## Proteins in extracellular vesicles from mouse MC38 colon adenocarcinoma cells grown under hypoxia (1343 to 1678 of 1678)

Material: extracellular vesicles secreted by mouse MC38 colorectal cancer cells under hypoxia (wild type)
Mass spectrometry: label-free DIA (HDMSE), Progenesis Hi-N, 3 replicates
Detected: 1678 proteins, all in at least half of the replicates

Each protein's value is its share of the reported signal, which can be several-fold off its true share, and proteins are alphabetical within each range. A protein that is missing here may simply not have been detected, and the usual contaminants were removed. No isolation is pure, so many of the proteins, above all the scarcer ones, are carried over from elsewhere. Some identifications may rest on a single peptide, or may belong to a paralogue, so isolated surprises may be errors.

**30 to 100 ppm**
gene	name	known_location
Add1	Alpha-adducin	cytoplasm and cytoskeleton
Ap1b1	AP-1 complex subunit beta-1	cytoplasmic vesicle and clathrin-coated vesicle membrane
Arhgap35	Rho GTPase-activating protein 35	cytoplasm and cytoskeleton
Asph	Aspartyl/asparaginyl beta-hydroxylase	endoplasmic reticulum and sarcoplasmic reticulum membrane
Brd10		
Capza2	F-actin-capping protein subunit alpha-2	
Cit	Citron Rho-interacting kinase	cytoplasm
Cyfip1	Cytoplasmic FMR1-interacting protein 1	cytoplasm and perinuclear region
Dctn4	Dynactin subunit 4	cytoplasm and cytoskeleton
Dhps	Deoxyhypusine synthase	
Dnah9		
Echdc1	Ethylmalonyl-CoA decarboxylase	cytoplasm and cytosol
Ehd2	EH domain-containing protein 2	cell membrane and membrane
Eif2b2	Translation initiation factor eIF2B subunit beta	cytoplasm and cytosol
Endov	Endonuclease V	cytoplasm and nucleus
Eno3	Beta-enolase	cytoplasm
Evpl	Envoplakin	cell junction and desmosome
Exosc8	Exosome complex component RRP43	cytoplasm and nucleus
Flii	Protein flightless-1 homolog	nucleus and cytoplasm
Fto	Alpha-ketoglutarate-dependent dioxygenase FTO	nucleus and cytoplasm
Gcfc2	Intron Large complex component GCFC2	nucleus and nucleoplasm
Gmds	GDP-mannose 4,6 dehydratase	
Golim4	Golgi integral membrane protein 4	Golgi and endosome membrane
Grm1	Metabotropic glutamate receptor 1	cell membrane and postsynaptic cell membrane
Hibadh	3-hydroxyisobutyrate dehydrogenase, mitochondrial	mitochondrion
Hpcal1	Hippocalcin-like protein 1	membrane
Igf2r	Cation-independent mannose-6-phosphate receptor	Golgi and endosome membrane
Itgam	Integrin alpha-M	cell membrane and membrane raft
Katnal2	Katanin p60 ATPase-containing subunit A-like 2	cytoplasm and cytoskeleton
Kif3c	Kinesin-like protein KIF3C	cytoplasm and cytoskeleton
Lin7b	Protein lin-7 homolog B	cell membrane and basolateral cell membrane
Lipg	Endothelial lipase	secreted
Lrrfip2	Leucine-rich repeat flightless-interacting protein 2	
Lsm5	U6 snRNA-associated Sm-like protein LSm5	nucleus
Manba	Beta-mannosidase	lysosome
Mcm7	DNA replication licensing factor MCM7	nucleus and chromosome
Myh15		
Nbea	Neurobeachin	membrane and endomembrane system
Nlrx1	NLR family member X1	mitochondrion
Osbpl5	Oxysterol-binding protein-related protein 5	endoplasmic reticulum
Pdia2	Protein disulfide-isomerase A2	endoplasmic reticulum
Pebp1	Phosphatidylethanolamine-binding protein 1	cytoplasm
Plaa	Phospholipase A-2-activating protein	nucleus and cytoplasm
Plcb1	1-phosphatidylinositol 4,5-bisphosphate phosphodiesterase beta-1	nucleus and cytoplasm
Plp2	Proteolipid protein 2	membrane
Psmg1	Proteasome assembly chaperone 1	cytoplasm and endoplasmic reticulum
Qtrt1	Queuine tRNA-ribosyltransferase catalytic subunit 1	cytoplasm and mitochondrion
Rab35	Ras-related protein Rab-35	cell membrane and membrane
Rab43	Ras-related protein Rab-43	cytoplasmic vesicle and phagosome
Rab6a	Ras-related protein Rab-6A	Golgi and cytoplasmic vesicle
Rabep2	Rab GTPase-binding effector protein 2	cytoplasm and early endosome
Ranbp3	Ran-binding protein 3	cytoplasm and nucleus
Rbm31y		
Rps19	Small ribosomal subunit protein eS19	cytoplasm and nucleus
Rybp	RING1 and YY1-binding protein	nucleus and cytoplasm
Sf3b4	Splicing factor 3B subunit 4	nucleus
Slc4a7	Sodium bicarbonate cotransporter 3	basolateral cell membrane and apical cell membrane
Snrpd3	Small nuclear ribonucleoprotein Sm D3	cytoplasm and cytosol
Spic	Transcription factor Spi-C	nucleus
Spint1	Kunitz-type protease inhibitor 1	secreted and cytoplasm
Spire1	Protein spire homolog 1	cytoplasm and cytoskeleton
Sub1	Activated RNA polymerase II transcriptional coactivator p15	nucleus
Tbc1d1	TBC1 domain family member 1	nucleus
Tbr1	T-box brain protein 1	nucleus
Thoc1	THO complex subunit 1	nucleus and nucleoplasm
Tubgcp6	Gamma-tubulin complex component 6	cytoplasm and cytoskeleton
Usp10	Ubiquitin carboxyl-terminal hydrolase 10	cytoplasm and nucleus
Vps35	Vacuolar protein sorting-associated protein 35	cytoplasm and membrane
Zc3h18	Zinc finger CCCH domain-containing protein 18	nucleus

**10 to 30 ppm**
gene_name	protein	known_location
Abce1	ATP-binding cassette sub-family E member 1	cytoplasm and mitochondrion
Acot7	Cytosolic acyl coenzyme A thioester hydrolase	cytoplasm and cytosol
Adap1		
Adcy10	Adenylate cyclase type 10	cell membrane and cytoplasm
Adh7	All-trans-retinol dehydrogenase [NAD(+)] ADH7	cytoplasm
Aldh2	Aldehyde dehydrogenase, mitochondrial	mitochondrion
Aldh7a1	Alpha-aminoadipic semialdehyde dehydrogenase	cytoplasm and cytosol
Anp32b	Acidic leucine-rich nuclear phosphoprotein 32 family member B	nucleus
Anpep	Aminopeptidase N	cell membrane
Ap1m1	AP-1 complex subunit mu-1	Golgi and cytoplasmic vesicle
Aplp1	Amyloid beta precursor like protein 1	cell membrane and cytoplasm
Arf6	ADP-ribosylation factor 6	cytoplasm and cytosol
Arhgdia	Rho GDP-dissociation inhibitor 1	cytoplasm
Armh4	Armadillo-like helical domain-containing protein 4	membrane
Ascc3	Activating signal cointegrator 1 complex subunit 3	nucleus and cytoplasm
Ash1l	Histone-lysine N-methyltransferase ASH1L	nucleus and cell junction
Bicd1	Protein bicaudal D homolog 1	Golgi
Bicdl1	BICD family-like cargo adapter 1	cytoplasm and cytoskeleton
Calu	Calumenin	endoplasmic reticulum and Golgi
Carnmt1	Carnosine N-methyltransferase	cytoplasm and cytosol
Cast	Calpastatin	
Ccdc157	Coiled-coil domain-containing protein 157	
Cd81	CD81 antigen	cell membrane and basolateral cell membrane
Cd82	CD82 antigen	cell membrane and cytoplasmic vesicle
Cdan1	Codanin-1	cytoplasm and nucleus
Cdcp1	CUB domain-containing protein 1	cell membrane
Cdr2	Cerebellar degeneration-related protein 2	
Cep128	Centrosomal protein of 128 kDa	cytoplasm and cytoskeleton
Clip2	CAP-Gly domain-containing linker protein 2	cytoplasm and cytoskeleton
Clstn3	Calsyntenin-3	postsynaptic cell membrane and endoplasmic reticulum
Cp	Ceruloplasmin	secreted
Cul5	Cullin-5	nucleus
Dbnl	Drebrin-like protein	cytoplasm and cytoskeleton
Dchs2		
Dda1	DET1- and DDB1-associated protein 1	
Depdc1b	DEP domain-containing protein 1B	
Des	Desmin	cytoplasm and myofibril
Dhx30	ATP-dependent RNA helicase DHX30	cytoplasm and mitochondrion
Dnaja2	DnaJ homolog subfamily A member 2	membrane
Dnajc13		
Dnajc18	DnaJ homolog subfamily C member 18	endoplasmic reticulum
Dot1l		
Duox2		
Eea1	Early endosome antigen 1	cytoplasm and early endosome membrane
Eif2s2	Eukaryotic translation initiation factor 2 subunit 2	cytoplasm and cytosol
Emc1	ER membrane protein complex subunit 1	endoplasmic reticulum
Eml2	Echinoderm microtubule-associated protein-like 2	cytoplasm and cytoskeleton
Epha5	Ephrin type-A receptor 5	cell membrane and cell projection
Fam169a	Soluble lamin-associated protein of 75 kDa	nucleus
Fam47c		
Fer1l6		
Fosl2	Fos-related antigen 2	nucleus
Foxa3	Hepatocyte nuclear factor 3-gamma	nucleus
G2e3	G2/M phase-specific E3 ubiquitin-protein ligase	nucleus and nucleolus
Galnt10	Polypeptide N-acetylgalactosaminyltransferase 10	Golgi
Gdf15	Growth/differentiation factor 15	secreted
Gfpt1	Glutamine--fructose-6-phosphate aminotransferase [isomerizing] 1	
Glg1	Golgi apparatus protein 1	cell membrane and Golgi
Gnaq	Guanine nucleotide-binding protein G(q) subunit alpha	cell membrane and Golgi
Gnat3	Guanine nucleotide-binding protein G(t) subunit alpha-3	cytoplasm
Gnpda1	Glucosamine-6-phosphate deaminase 1	cytoplasm
Golga7	Golgin subfamily A member 7	Golgi
Grid2ip	Delphilin	postsynaptic cell membrane and cell projection
Gsta3	Glutathione S-transferase A3	cytoplasm
Gstm7	Glutathione S-transferase Mu 7	cytoplasm
Hcfc1	Host cell factor 1	nucleus and cytoplasm
Hddc2	5'-deoxynucleotidase HDDC2	
Hs6st1	Heparan-sulfate 6-O-sulfotransferase 1	membrane
Htatsf1	17S U2 SnRNP complex component HTATSF1	nucleus and chromosome
Ifitm1	Interferon-induced transmembrane protein 1	cell membrane and lysosome
Inhba	Inhibin beta A chain	secreted
Insr	Insulin receptor	cell membrane and recycling endosome membrane
Itpripl2	Inositol 1,4,5-trisphosphate receptor-interacting protein-like 2	membrane
Kctd10	BTB/POZ domain-containing adapter for CUL3-mediated RhoA degradation protein 3	nucleus
Kif18b	Kinesin-like protein KIF18B	nucleus and cytoplasm
Kif5a	Kinesin heavy chain isoform 5A	cytoplasm and perinuclear region
Lbr	Delta(14)-sterol reductase LBR	nucleus and cytoplasm
Lcmt2	tRNA wybutosine-synthesizing protein 4	
Ldhal6b		
Lrrc47	Leucine-rich repeat-containing protein 47	
Mob4	MOB-like protein phocein	cytoplasm and perinuclear region
Mroh7	Maestro heat-like repeat-containing protein family member 7	membrane
Myh7b	Myosin-7B	membrane
Myh8	Myosin-8	cytoplasm and myofibril
Myo7a	Unconventional myosin-VIIa	cytoplasm and cell cortex
Myrfl	Myelin regulatory factor-like protein	membrane
Naa15	N-alpha-acetyltransferase 15, NatA auxiliary subunit	cytoplasm and nucleus
Naa16	N-alpha-acetyltransferase 16, NatA auxiliary subunit	
Ndel1	Nuclear distribution protein nudE-like 1	cytoplasm and cytoskeleton
Nek1	Serine/threonine-protein kinase Nek1	nucleus and cytoplasm
Nhlrc2	NHL repeat-containing protein 2	cytoplasm and cytosol
Nol6	Nucleolar protein 6	nucleus and nucleolus
Nwd1	NACHT domain- and WD repeat-containing protein 1	cytoplasm and cytosol
Ophn1	Oligophrenin-1	postsynapse and presynapse
Ostf1	Osteoclast-stimulating factor 1	cytoplasm
P4ha2	Prolyl 4-hydroxylase subunit alpha-2	endoplasmic reticulum
Pafah1b1	Platelet-activating factor acetylhydrolase IB subunit beta	cytoplasm and cytoskeleton
Pak3	Serine/threonine-protein kinase PAK 3	cytoplasm
Paox	Peroxisomal N(1)-acetyl-spermine/spermidine oxidase	peroxisome and cytoplasm
Papss2	Bifunctional 3'-phosphoadenosine 5'-phosphosulfate synthase 2	
Park7	Parkinson disease protein 7 homolog	cell membrane and cytoplasm
Pbdc1	Protein PBDC1	
Pcbp1	Poly(rC)-binding protein 1	nucleus and cytoplasm
Pfkl	ATP-dependent 6-phosphofructokinase, liver type	cytoplasm
Pisd	Phosphatidylserine decarboxylase proenzyme, mitochondrial	mitochondrion and cytoplasm
Plekhh1	Pleckstrin homology domain-containing family H member 1	
Plxna3	Plexin-A3	cell membrane
Plxnb1	Plexin-B1	cell membrane
Pml	Protein PML	nucleus and nucleoplasm
Podxl	Podocalyxin	apical cell membrane and cell projection
Ppp3r1	Calcineurin subunit B type 1	cytoplasm and cytosol
Ppp4c	Serine/threonine-protein phosphatase 4 catalytic subunit	cytoplasm and nucleus
Ppp4r2	Serine/threonine-protein phosphatase 4 regulatory subunit 2	cytoplasm and cytoskeleton
Prune2	Protein prune homolog 2	cytoplasm
Psmb8	Proteasome subunit beta type-8	cytoplasm and nucleus
Psme1	Proteasome activator complex subunit 1	
Psph	Phosphoserine phosphatase	cytoplasm and cytosol
Pvr		
Pygl	Glycogen phosphorylase, liver form	cytoplasm and cytosol
Rab3b	Ras-related protein Rab-3B	cell membrane and Golgi
Rab4a	Ras-related protein Rab-4A	membrane and cytoplasm
Rabep1	Rab GTPase-binding effector protein 1	cytoplasm and early endosome
Rad54l	DNA repair and recombination protein RAD54-like	nucleus
Ranbp6	Ran-binding protein 6	cytoplasm and nucleus
Rap2a	Ras-related protein Rap-2a	midbody and cell projection
Rap2b	Ras-related protein Rap-2b	recycling endosome membrane
Rapgef1		
Rpl22	Large ribosomal subunit protein eL22	cytoplasm
Rpp25l	Ribonuclease P protein subunit p25-like protein	nucleus
Rps23	Small ribosomal subunit protein uS12	cytoplasm and cytosol
Rps25	Small ribosomal subunit protein eS25	cytoplasm
Safb	Scaffold attachment factor B1	nucleus
Scrn1	Secernin-1	cytoplasm
Sec24c		
Sec31a	Protein transport protein Sec31A	cytoplasm and cytoplasmic vesicle
Serpinb2	Plasminogen activator inhibitor 2, macrophage	cytoplasm and secreted
Serpinf1	Pigment epithelium-derived factor	secreted and melanosome
Sf3b5	Splicing factor 3B subunit 5	nucleus
Sgta	Small glutamine-rich tetratricopeptide repeat-containing protein alpha	cytoplasm and nucleus
Slc25a27	Mitochondrial uncoupling protein 4	mitochondrion and cell projection
Slc29a1	Equilibrative nucleoside transporter 1	basolateral cell membrane and apical cell membrane
Slc44a2	Choline transporter-like protein 2	cell membrane and mitochondrion
Snx1	Sorting nexin-1	endosome membrane and Golgi
Srp9	Signal recognition particle 9 kDa protein	cytoplasm
Strn	Striatin	cytoplasm and membrane
Swt1	Transcriptional protein SWT1	
Syne3	Nesprin-3	nucleus and rough endoplasmic reticulum
Tbc1d2b	TBC1 domain family member 2B	early endosome
Tbx3	T-box transcription factor TBX3	nucleus
Tep1	Telomerase protein component 1	nucleus and chromosome
Tfg		
Tgfb1	Transforming growth factor beta-1 proprotein	secreted and extracellular space
Tha1		
Tmco5a	Transmembrane and coiled-coil domain-containing protein 5A	endoplasmic reticulum and nucleus
Tmod3	Tropomodulin-3	cytoplasm and cytoskeleton
Tnnt1	Troponin T, slow skeletal muscle	
Tpt1	Translationally-controlled tumor protein	cytoplasm
Tst	Thiosulfate sulfurtransferase	mitochondrion
Ttc7b	Tetratricopeptide repeat protein 7B	cytoplasm and cytosol
Tubb3	Tubulin beta-3 chain	cytoplasm and cytoskeleton
Txlna	Alpha-taxilin	
Uap1	UDP-N-acetylhexosamine pyrophosphorylase	cytoplasm and cytosol
Uba3	NEDD8-activating enzyme E1 catalytic subunit	
Uckl1	Uridine-cytidine kinase-like 1	cytoplasm and nucleus
Unc13c	Protein unc-13 homolog C	cytoplasm and membrane
Utp6	U3 small nucleolar RNA-associated protein 6 homolog	nucleus and nucleolus
Vps37c	Vacuolar protein sorting-associated protein 37C	late endosome membrane
Vps4a	Vacuolar protein sorting-associated protein 4A	late endosome membrane and midbody
Vwa3b		
Wwp1	NEDD4-like E3 ubiquitin-protein ligase WWP1	cytoplasm and cell membrane
Zw10	Centromere/kinetochore protein zw10 homolog	cytoplasm and endoplasmic reticulum

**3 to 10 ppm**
gene	protein_name	known_location
Actn3	Alpha-actinin-3	
Adh5	Alcohol dehydrogenase class-3	cytoplasm
Afdn	Afadin	cell junction and adherens junction
Angptl1	Angiopoietin-related protein 1	secreted
Arfgef2	Brefeldin A-inhibited guanine nucleotide-exchange protein 2	cytoplasm and membrane
Arsb	Arylsulfatase B	lysosome and cell surface
Atp1b3	Sodium/potassium-transporting ATPase subunit beta-3	apical cell membrane and basolateral cell membrane
Atp6ap2	Renin receptor	endoplasmic reticulum and lysosome
Atp6v1c1	V-type proton ATPase subunit C 1	cytoplasmic vesicle and secretory vesicle
Bbx	HMG box transcription factor BBX	nucleus
Bcam	Basal cell adhesion molecule	cell membrane
C7orf50		
Ccpg1	Cell cycle progression protein 1	cytoplasmic granule membrane
Cenpe	Centromere-associated protein E	cytoplasm and cytoskeleton
Cfdp1	Craniofacial development protein 1	chromosome and centromere
Clasp1	CLIP-associating protein 1	cytoplasm and cytoskeleton
Coro1b	Coronin-1B	cytoplasm and cytoskeleton
Cpne2	Copine-2	cytoplasm and nucleus
Dbn1	Drebrin	cytoplasm and cell projection
Dbr1	Lariat debranching enzyme	nucleus
Ddx39a	ATP-dependent RNA helicase DDX39A	nucleus and cytoplasm
Dnah3	Dynein axonemal heavy chain 3	cytoplasm and cytoskeleton
Ehd3	EH domain-containing protein 3	recycling endosome membrane and cell membrane
Eif3i	Eukaryotic translation initiation factor 3 subunit I	cytoplasm
Eif5a	Eukaryotic translation initiation factor 5A-1	cytoplasm and nucleus
Elp4	Elongator complex protein 4	cytoplasm and nucleus
F3	Tissue factor	membrane
Fam184b	Protein FAM184B	
Fut7	Alpha-(1,3)-fucosyltransferase 7	Golgi
Gask1b	Golgi-associated kinase 1B	Golgi
Gclm	Glutamate--cysteine ligase regulatory subunit	
Gm7995		
Gmppb	Mannose-1-phosphate guanylyltransferase catalytic subunit beta	cytoplasm
Gnai1	Guanine nucleotide-binding protein G(i) subunit alpha-1	nucleus and cytoplasm
Gripap1	GRIP1-associated protein 1	early endosome membrane and recycling endosome membrane
Gtf2a1	Transcription initiation factor IIA subunit 1	nucleus
Hip1r	Huntingtin-interacting protein 1-related protein	cytoplasm and perinuclear region
Hk2	Hexokinase-2	mitochondrion and cytoplasm
Hnrnpf	Heterogeneous nuclear ribonucleoprotein F	nucleus and nucleoplasm
Isoc1	Isochorismatase domain-containing protein 1	
Lin7c	Protein lin-7 homolog C	cell membrane and basolateral cell membrane
Lsp1	Lymphocyte-specific protein 1	cell membrane
Matn4	Matrilin-4	secreted
Mcm6	DNA replication licensing factor MCM6	nucleus and chromosome
Mia3	Transport and Golgi organization protein 1 homolog	endoplasmic reticulum
Mrpl28	Large ribosomal subunit protein bL28m	mitochondrion
Mtcl1	Microtubule cross-linking factor 1	lateral cell membrane and apical cell membrane
Nckap5		
Ndor1	NADPH-dependent diflavin oxidoreductase 1	cytoplasm and perinuclear region
Nherf4	Na(+)/H(+) exchange regulatory cofactor NHE-RF4	cell membrane and cytoplasm
Nol3	Nucleolar protein 3	cytoplasm and mitochondrion
Nudt5	ADP-sugar pyrophosphatase	nucleus
Ogfr	Opioid growth factor receptor	cytoplasm and nucleus
Phactr4	Phosphatase and actin regulator 4	cytoplasm and cell projection
Pkd1	Polycystin-1	cell membrane and cell projection
Plxna2	Plexin-A2	cell membrane
Pogz	Pogo transposable element with ZNF domain	nucleus and chromosome
Prdx6	Peroxiredoxin-6	cytoplasm and lysosome
Psme4	Proteasome activator complex subunit 4	cytoplasm and cytosol
Rab7a	Ras-related protein Rab-7a	cytoplasmic vesicle and phagosome membrane
Rras	Ras-related protein R-Ras	cell membrane
S100a10	Protein S100-A10	
S100a14	Protein S100-A14	cytoplasm
Septin8	Septin-8	cytoplasm and cytoskeleton
Spata7	Spermatogenesis-associated protein 7 homolog	cytoplasm and cytoskeleton
Sptb	Spectrin beta chain, erythrocytic	cytoplasm and cytoskeleton
Stom	Stomatin	cell membrane and cytoplasm
Tars3	Threonine--tRNA ligase 2, cytoplasmic	cytoplasm and nucleus
Tktl2	Transketolase-like protein 2	
Tpbg	Trophoblast glycoprotein	cell membrane
Treh	Trehalase	cell membrane
Uba6	Ubiquitin-like modifier-activating enzyme 6	
Ubfd1	Ubiquitin domain-containing protein UBFD1	
Ubqln2	Ubiquilin-2	cytoplasm and nucleus
Urod	Uroporphyrinogen decarboxylase	cytoplasm and cytosol
Wdr5	WD repeat-containing protein 5	nucleus

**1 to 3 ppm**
symbol	protein_name	known_location
Brox	BRO1 domain-containing protein BROX	nucleus
Cops7b	COP9 signalosome complex subunit 7b	cytoplasm and nucleus
Coro1c	Coronin-1C	cell membrane and cell projection
Cpsf2	Cleavage and polyadenylation specificity factor subunit 2	nucleus
Gna14	Guanine nucleotide-binding protein subunit alpha-14	
Krt20	Keratin, type I cytoskeletal 20	
Larp4b	La-related protein 4B	cytoplasm and cytosol
Pcyox1	Prenylcysteine oxidase 1	lysosome
Plod3	Multifunctional procollagen lysine hydroxylase and glycosyltransferase LH3	rough endoplasmic reticulum and endoplasmic reticulum
Rab25	Ras-related protein Rab-25	cell membrane and cell projection
Shc3	SHC-transforming protein 3	
Skp1	S-phase kinase-associated protein 1	
Slamf7	SLAM family member 7	membrane
Stk4	Serine/threonine-protein kinase 4	cytoplasm and nucleus
Stx3	Syntaxin-3	membrane and photoreceptor inner segment
Stxbp2	Syntaxin-binding protein 2	
Ubqln4	Ubiquilin-4	nucleus and cytoplasm
Xpo5	Exportin-5	nucleus and cytoplasm

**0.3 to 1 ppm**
symbol	description	known_location
Farp1	FERM, ARHGEF and pleckstrin domain-containing protein 1	cell membrane and synapse

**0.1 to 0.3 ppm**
symbol	description	known_location
Ddx3x	ATP-dependent RNA helicase DDX3X	cell membrane and nucleus